eno1 – Alpha-enolase in Xenopus laevis [A0A1L8FLY7]

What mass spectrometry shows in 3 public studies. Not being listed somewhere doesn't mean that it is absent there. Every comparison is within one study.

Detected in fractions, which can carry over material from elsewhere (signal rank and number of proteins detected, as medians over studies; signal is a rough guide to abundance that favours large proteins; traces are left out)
egg extract, chromatin  rank 120 of 1200 (1 study)
egg extract, sucrose gradient fraction  rank 160 of 2000 (1 study)

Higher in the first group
sperm chromatin re-isolated from Xenopus laevis egg extract | UV-C irradiated DNA vs untreated DNA | 3-fold (n=4)